Title: Streptomyces coelicolor SCO3222 Secreted protein

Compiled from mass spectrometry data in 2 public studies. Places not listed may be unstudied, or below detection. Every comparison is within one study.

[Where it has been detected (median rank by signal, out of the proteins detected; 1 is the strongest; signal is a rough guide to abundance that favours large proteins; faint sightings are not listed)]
cultured cells  rank 1000 of 1700 (1 study)

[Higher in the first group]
strain 2H1I vs wild type [Streptomyces coelicolor colonies grown on SFM agar]: 7.3× (n=3)
strain 8H1B vs wild type [Streptomyces coelicolor colonies grown on SFM agar]: 3.7× (n=3)
strain 9H1A vs wild type [Streptomyces coelicolor colonies grown on SFM agar]: 3.2× (n=3)
strain 9H1B vs wild type [Streptomyces coelicolor colonies grown on SFM agar]: 3× (n=3)